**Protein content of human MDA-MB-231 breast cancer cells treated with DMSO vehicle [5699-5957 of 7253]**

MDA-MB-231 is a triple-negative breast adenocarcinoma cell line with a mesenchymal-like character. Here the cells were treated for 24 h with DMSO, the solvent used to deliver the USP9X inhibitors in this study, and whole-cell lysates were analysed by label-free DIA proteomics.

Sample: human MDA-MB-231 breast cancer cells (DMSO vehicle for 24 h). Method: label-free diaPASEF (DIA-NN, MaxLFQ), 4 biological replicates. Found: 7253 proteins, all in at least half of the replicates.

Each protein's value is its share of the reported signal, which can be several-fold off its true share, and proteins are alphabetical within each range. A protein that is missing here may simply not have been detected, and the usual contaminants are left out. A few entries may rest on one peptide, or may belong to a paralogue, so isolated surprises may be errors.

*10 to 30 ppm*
* ABCD1 – ATP-binding cassette sub-family D member 1
* ABHD6 – Monoacylglycerol lipase ABHD6
* ABLIM1 – Actin-binding LIM protein 1
* ACSS1 – Acetyl-coenzyme A synthetase 2-like, mitochondrial
* ACSS3 – Acyl-CoA synthetase short-chain family member 3, mitochondrial
* AKTIP – AKT-interacting protein
* ANGEL2 – Protein angel homolog 2
* ANK1 – Ankyrin-1
* ANO6 – Anoctamin-6
* APLF – Aprataxin and PNK-like factor
* ARHGAP10 – Rho GTPase-activating protein 10
* ARL4C – ADP-ribosylation factor-like protein 4C
* ARL6IP6 – ADP-ribosylation factor-like protein 6-interacting protein 6
* ATF6 – Cyclic AMP-dependent transcription factor ATF-6 alpha
* ATG2A – Autophagy-related protein 2 homolog A
* ATN1 – Atrophin-1
* ATP13A3 – Polyamine-transporting ATPase 13A3
* ATP5IF1 – ATPase inhibitor, mitochondrial
* ATR – Serine/threonine-protein kinase ATR
* B3GALT6 – Beta-1,3-galactosyltransferase 6
* BCL9L – B-cell CLL/lymphoma 9-like protein
* BLTP3A – Bridge-like lipid transfer protein family member 3A
* BORCS6 – BLOC-1-related complex subunit 6
* BPGM – Bisphosphoglycerate mutase
* BSDC1 – BSD domain-containing protein 1
* C15orf40 – UPF0235 protein C15orf40
* C2CD3 – C2 domain-containing protein 3
* C7orf25 – UPF0415 protein C7orf25
* CAMK4 – Calcium/calmodulin-dependent protein kinase type IV
* CCDC127 – Coiled-coil domain-containing protein 127
* CCNC – Cyclin-C
* CCNY – Cyclin-Y
* CDC25C – M-phase inducer phosphatase 3
* CDC42EP4 – Cdc42 effector protein 4
* CENPN – Centromere protein N
* CEP131 – Centrosomal protein of 131 kDa
* CEP78 – Centrosomal protein of 78 kDa
* CFAP298 – Cilia- and flagella-associated protein 298
* CFAP36 – Cilia- and flagella-associated protein 36
* CHIC2 – Cysteine-rich hydrophobic domain-containing protein 2
* CIR1 – Corepressor interacting with RBPJ 1
* CNOT6 – CCR4-NOT transcription complex subunit 6
* COMMD3 – COMM domain-containing protein 3
* COQ5 – 2-methoxy-6-polyprenyl-1,4-benzoquinol methylase, mitochondrial
* CORO2B – Coronin-2B
* COX16 – Cytochrome c oxidase assembly protein COX16 homolog, mitochondrial
* CPEB4 – Cytoplasmic polyadenylation element-binding protein 4
* CPNE2 – Copine-2
* CPTP – Ceramide-1-phosphate transfer protein
* CSF1 – Macrophage colony-stimulating factor 1
* CTDSP1 – Carboxy-terminal domain RNA polymerase II polypeptide A small phosphatase 1
* CYLD – Ubiquitin carboxyl-terminal hydrolase CYLD
* CYSTM1 – Cysteine-rich and transmembrane domain-containing protein 1
* DGLUCY – D-glutamate cyclase, mitochondrial
* DIS3L – DIS3-like exonuclease 1
* DMAC1 – Distal membrane-arm assembly complex protein 1
* DNAJB14 – DnaJ homolog subfamily B member 14
* DNAJC25 – DnaJ homolog subfamily C member 25
* DOCK2 – Dedicator of cytokinesis protein 2
* DYM – Dymeclin
* DYRK1A – Dual specificity tyrosine-phosphorylation-regulated kinase 1A
* E2F3 – Transcription factor E2F3
* ECM1 – Extracellular matrix protein 1
* EFR3A – Protein EFR3 homolog A
* ELK3 – ETS domain-containing protein Elk-3
* ENTR1 – Endosome-associated-trafficking regulator 1
* ESPL1 – Separin
* ETNK1 – Ethanolamine kinase 1
* FAM177A1 – Protein FAM177A1
* FAM76B – Protein FAM76B
* FCHSD1 – F-BAR and double SH3 domains protein 1
* FHIP1B – FHF complex subunit HOOK-interacting protein 1B
* FIRRM – FIGNL1-interacting regulator of recombination and mitosis
* FKBP7 – Peptidyl-prolyl cis-trans isomerase FKBP7
* FLCN – Folliculin
* FLVCR1 – Choline/ethanolamine transporter FLVCR1
* FNBP1L – Formin-binding protein 1-like
* FOXP4 – Forkhead box protein P4
* FST – Follistatin
* GAN – Gigaxonin
* GET1 – Guided entry of tail-anchored proteins factor 1
* GFM2 – Ribosome-releasing factor 2, mitochondrial
* GGA2 – ADP-ribosylation factor-binding protein GGA2
* GIGYF1 – GRB10-interacting GYF protein 1
* GINM1 – Glycoprotein integral membrane protein 1
* GLCE – D-glucuronyl C5-epimerase
* GLUL – Glutamine synthetase
* GORAB – RAB6-interacting golgin
* GPSM1 – G-protein-signaling modulator 1
* GPT2 – Alanine aminotransferase 2
* GRAMD2B – GRAM domain-containing protein 2B
* HDGFL3 – Hepatoma-derived growth factor-related protein 3
* HELZ – Probable helicase with zinc finger domain
* HMMR – Hyaluronan mediated motility receptor
* HMOX1 – Heme oxygenase 1
* HSD17B8 – (3R)-3-hydroxyacyl-CoA dehydrogenase
* IBA57 – Iron-sulfur cluster assembly factor IBA57, mitochondrial
* ICE2 – Little elongation complex subunit 2
* IER3IP1 – Immediate early response 3-interacting protein 1
* IFNGR1 – Interferon gamma receptor 1
* IGSF8 – Immunoglobulin superfamily member 8
* IL13RA1 – Interleukin-13 receptor subunit alpha-1
* INO80E – INO80 complex subunit E
* INSR – Insulin receptor
* IQSEC1 – IQ motif and SEC7 domain-containing protein 1
* IRAK4 – Interleukin-1 receptor-associated kinase 4
* ITPR1 – Inositol 1,4,5-trisphosphate-gated calcium channel ITPR1
* KCNN4 – Intermediate conductance calcium-activated potassium channel protein 4
* KDM1B – Lysine-specific histone demethylase 2
* KIAA1143 – Uncharacterized protein KIAA1143
* KIF18A – Kinesin-like protein KIF18A
* KIFC3 – Kinesin-like protein KIFC3
* KLC4 – Kinesin light chain 4
* KLF5 – Krueppel-like factor 5
* LDLRAP1 – Low density lipoprotein receptor adapter protein 1
* LHPP – Phospholysine phosphohistidine inorganic pyrophosphate phosphatase
* LMBRD1 – Lysosomal cobalamin transport escort protein LMBD1
* LMBRD2 – G-protein coupled receptor-associated protein LMBRD2
* LPGAT1 – Acyl-CoA:lysophosphatidylglycerol acyltransferase 1
* LPIN1 – Phosphatidate phosphatase LPIN1
* LRRC42 – Leucine-rich repeat-containing protein 42
* MBIP – MAP3K12-binding inhibitory protein 1
* MBOAT2 – Membrane-bound glycerophospholipid O-acyltransferase 2
* MCL1 – Induced myeloid leukemia cell differentiation protein Mcl-1
* MCUB – Calcium uniporter regulatory subunit MCUb, mitochondrial
* MED8 – Mediator of RNA polymerase II transcription subunit 8
* MEF2A/MEF2C/MEF2D – Myocyte-specific enhancer factor 2A
* METTL15 – 12S rRNA N(4)-cytidine methyltransferase METTL15
* MGAT4B – Alpha-1,3-mannosyl-glycoprotein 4-beta-N-acetylglucosaminyltransferase B
* MICB – MHC class I polypeptide-related sequence B
* MINK1 – Misshapen-like kinase 1
* MKLN1 – Muskelin
* MOCS3 – Adenylyltransferase and sulfurtransferase MOCS3
* MRPS14 – Small ribosomal subunit protein uS14m
* MXRA8 – Matrix remodeling-associated protein 8
* MYL1/MYL3 – Myosin light chain 1/3, skeletal muscle isoform
* N4BP1 – NEDD4-binding protein 1
* NADSYN1 – Glutamine-dependent NAD(+) synthetase
* NAGS – N-acetylglutamate synthase, mitochondrial
* NDE1 – Nuclear distribution protein nudE homolog 1
* NDUFAF1 – Complex I intermediate-associated protein 30, mitochondrial
* NECTIN3 – Nectin-3
* NIPA2 – Magnesium transporter NIPA2
* NOCT – Nocturnin
* NSMCE1 – Non-structural maintenance of chromosomes element 1 homolog
* NTAN1 – Protein N-terminal asparagine amidohydrolase
* NWD1 – NACHT domain- and WD repeat-containing protein 1
* OCC1 – Overexpressed in colon carcinoma 1 protein
* OPHN1 – Oligophrenin-1
* OSBPL1A – Oxysterol-binding protein-related protein 1
* OXSM – 3-oxoacyl-[acyl-carrier-protein] synthase, mitochondrial
* PCGF2 – Polycomb group RING finger protein 2
* PDLIM3 – PDZ and LIM domain protein 3
* PDSS1 – All trans-polyprenyl-diphosphate synthase PDSS1
* PEX1 – Peroxisomal ATPase PEX1
* PEX11B – Peroxisomal membrane protein 11B
* PHACTR4 – Phosphatase and actin regulator 4
* PHC3 – Polyhomeotic-like protein 3
* PHLDB1 – Pleckstrin homology-like domain family B member 1
* PIGO – GPI ethanolamine phosphate transferase 3, catalytic subunit
* PINX1 – PIN2/TERF1-interacting telomerase inhibitor 1
* PIP4P2 – Type 2 phosphatidylinositol 4,5-bisphosphate 4-phosphatase
* PLIN5 – Perilipin-5
* POMGNT1 – Protein O-linked-mannose beta-1,2-N-acetylglucosaminyltransferase 1
* POMGNT2 – Protein O-linked-mannose beta-1,4-N-acetylglucosaminyltransferase 2
* POMP – Proteasome maturation protein
* PPIL2 – RING-type E3 ubiquitin-protein ligase PPIL2
* PRAMEF18 – PRAME family member 18
* PRKCE – Protein kinase C epsilon type
* PRKCZ – Protein kinase C zeta type
* PRKD3/CDKL3/PRKD2 – Serine/threonine-protein kinase D3
* PRR3 – Proline-rich protein 3
* PSD3 – PH and SEC7 domain-containing protein 3
* PXMP4 – Peroxisomal membrane protein 4
* R3HDM1 – R3H domain-containing protein 1
* RAB28 – Ras-related protein Rab-28
* RAB4B – Ras-related protein Rab-4B
* RABEPK – Rab9 effector protein with kelch motifs
* RAD51AP1 – RAD51-associated protein 1
* RALGAPA1 – Ral GTPase-activating protein subunit alpha-1
* RASA2 – Ras GTPase-activating protein 2
* RBMS3 – RNA-binding motif, single-stranded-interacting protein 3
* RC3H1/RC3H2 – Roquin-1
* RCE1 – CAAX prenyl protease 2
* REEP3 – Receptor expression-enhancing protein 3
* REPIN1 – DNA-binding protein REPIN1
* RETREG2 – Reticulophagy regulator 2
* RGL2 – Ral guanine nucleotide dissociation stimulator-like 2
* RILPL2 – RILP-like protein 2
* RNF10 – E3 ubiquitin-protein ligase RNF10
* RRN3 – RNA polymerase I-specific transcription initiation factor RRN3
* RTKN – Rhotekin
* RTN4IP1 – NAD(P)H oxidoreductase RTN4IP1, mitochondrial
* SAPCD2 – Suppressor APC domain-containing protein 2
* SATB1/SATB2 – DNA-binding protein SATB1
* SCRN3 – Secernin-3
* SEMA4B – Semaphorin-4B
* SENP1 – Sentrin-specific protease 1
* SERPINE2 – Glia-derived nexin
* SLC12A9 – Solute carrier family 12 member 9
* SLC25A29 – Mitochondrial basic amino acids transporter
* SLC35D1 – Nucleotide sugar transporter SLC35D1
* SLC38A10 – Solute carrier family 38 member 10
* SLC7A6OS – Probable RNA polymerase II nuclear localization protein SLC7A6OS
* SPRY2 – Protein sprouty homolog 2
* SPTLC3 – Serine palmitoyltransferase 3
* SQLE – Squalene monooxygenase
* ST7 – Suppressor of tumorigenicity 7 protein
* STAT5B – Signal transducer and activator of transcription 5B
* STIM2 – Stromal interaction molecule 2
* STK32C – Serine/threonine-protein kinase 32C
* STX10 – Syntaxin-10
* SUFU – Suppressor of fused homolog
* SYNJ1 – Synaptojanin-1
* TAB2 – TGF-beta-activated kinase 1 and MAP3K7-binding protein 2
* TAF5 – Transcription initiation factor TFIID subunit 5
* TBCEL – Tubulin-specific chaperone cofactor E-like protein
* TDRD3 – Tudor domain-containing protein 3
* TFPI – Tissue factor pathway inhibitor
* TLK2 – Serine/threonine-protein kinase tousled-like 2
* TMEM126B – Complex I assembly factor TMEM126B, mitochondrial
* TMEM161A – Transmembrane protein 161A
* TMEM63A – Mechanosensitive cation channel TMEM63A
* TPCN1 – Two pore channel protein 1
* TPRN – Taperin
* TRAF6 – TNF receptor-associated factor 6
* TRMU – Mitochondrial tRNA-specific 2-thiouridylase 1
* TRNAU1AP – tRNA selenocysteine 1-associated protein 1
* TSPAN15 – Tetraspanin-15
* TSPYL1 – Testis-specific Y-encoded-like protein 1
* TSPYL5 – Testis-specific Y-encoded-like protein 5
* TUT1 – Speckle targeted PIP5K1A-regulated poly(A) polymerase
* TWNK – Twinkle mtDNA helicase
* TXNL4B – Thioredoxin-like protein 4B
* UBAC2 – Ubiquitin-associated domain-containing protein 2
* UBE3B – Ubiquitin-protein ligase E3B
* UBTD2/UBTD1 – Ubiquitin domain-containing protein 2
* USP1 – Ubiquitin carboxyl-terminal hydrolase 1
* USP3 – Ubiquitin carboxyl-terminal hydrolase 3
* UVRAG – UV radiation resistance-associated gene protein
* VEZT – Vezatin
* VPS13B – Intermembrane lipid transfer protein VPS13B
* VPS26C – Vacuolar protein sorting-associated protein 26C
* VPS37B – Vacuolar protein sorting-associated protein 37B
* WASHC3 – WASH complex subunit 3
* WDCP – WD repeat and coiled-coil-containing protein
* WDR54 – WD repeat-containing protein 54
* WRN – Bifunctional 3'-5' exonuclease/ATP-dependent helicase WRN
* XAGE1A – X antigen family member 1
* YJU2 – Splicing factor YJU2
* ZBTB48 – Zinc finger and BTB domain-containing protein 48
* ZDHHC14 – Palmitoyltransferase ZDHHC14
* ZNF217 – Zinc finger protein 217
* ZNF330 – Zinc finger protein 330
* ZNF592 – Zinc finger protein 592
* ZNF830 – Zinc finger protein 830
* ZNFX1 – NFX1-type zinc finger-containing protein 1
* ZYG11B – Protein zyg-11 homolog B
* ZZEF1 – Zinc finger ZZ-type and EF-hand domain-containing protein 1